Small molecules in methanol extracts of cheese bacterial strain JB182 grown on cheese curd agar

A bacterium isolated from cheese, strain JB182, was grown on agar made from cheese curd, and the whole culture was extracted with methanol. The extracts were analysed by reversed-phase liquid chromatography with tandem mass spectrometry in positive mode, and compounds were named by matching fragment spectra to libraries. The study examined how iron limitation and iron additions shape what the strain makes. Many bacteria secrete siderophores, small iron-chelating molecules, when iron is scarce.

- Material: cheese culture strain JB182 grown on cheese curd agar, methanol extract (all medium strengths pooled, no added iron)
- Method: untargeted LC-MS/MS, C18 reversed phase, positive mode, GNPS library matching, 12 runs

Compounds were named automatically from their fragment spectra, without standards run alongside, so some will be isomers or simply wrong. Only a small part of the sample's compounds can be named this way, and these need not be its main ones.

- Deferrioxamine E [seen in 12 of 12 runs]
- Thr-Phe [seen in 12 of 12 runs]
- cyclo(Tyr-Pro) [seen in 10 of 12 runs]
- Tyr-C8:0 [seen in 10 of 12 runs]
- Tyrosyl-proline [seen in 10 of 12 runs]
- Asparaginyl-phenylalanine [seen in 8 of 12 runs]
- Methionine hexanoyl conjugate [seen in 8 of 12 runs]
- 4-Guanidinobutanoic acid [seen in 7 of 12 runs]
- Phe-C8:0 [seen in 7 of 12 runs]
- Lys-C8:0 [seen in 6 of 12 runs]
- Methionine octanoyl conjugate [seen in 6 of 12 runs]
- C10:0 N-Acyl tyrosine [seen in 5 of 12 runs]
- Glu-C8:0 [seen in 4 of 12 runs]
- Glycyl-phenylalanine [seen in 4 of 12 runs]
- N-Acetylphenylalanine [seen in 4 of 12 runs]
- Aminoadipic acid-C10:0 [seen in 3 of 12 runs]
- Urocanic acid [seen in 3 of 12 runs]
- Valylproline [seen in 3 of 12 runs]
- Arginine hexanoyl conjugate [seen in 2 of 12 runs]
- Bisucaberin [seen in 2 of 12 runs]
- C10:0 N-Acyl arginine [seen in 2 of 12 runs]
- Pantothenic acid [seen in 2 of 12 runs]

The hydroxamate siderophores desferrioxamine E and bisucaberin were matched, and desferrioxamine E was found in every run, which fits growth without added iron. Several short-chain N-acyl amino acids, mostly hexanoyl, octanoyl and decanoyl conjugates of tyrosine, phenylalanine, methionine, lysine, glutamate and arginine, also appear repeatedly. Because the curd medium was extracted along with the cells, the dipeptides may partly come from the medium or from breakdown of milk casein rather than from the bacterium's own metabolism.